Ig lamda chain variable region (A0A6B9SDY7), Bos taurus

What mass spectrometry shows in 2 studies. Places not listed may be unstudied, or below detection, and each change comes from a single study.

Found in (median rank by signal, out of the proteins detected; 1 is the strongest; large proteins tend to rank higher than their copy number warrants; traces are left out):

• blood plasma — #59 of 260 (1 study)

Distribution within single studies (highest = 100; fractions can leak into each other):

• ovarian medulla decellularized extracellular matrix 100, endometrium decellularized extracellular matrix 47, oviduct decellularized extracellular matrix 28, ovarian cortex decellularized extracellular matrix 25

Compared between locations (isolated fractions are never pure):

• endometrium vs oviduct — Bos taurus decellularized extracellular matrix — 1.6× higher (n=10)
• ovarian cortex vs ovarian medulla — Bos taurus decellularized extracellular matrix — 2.8× lower (n=10)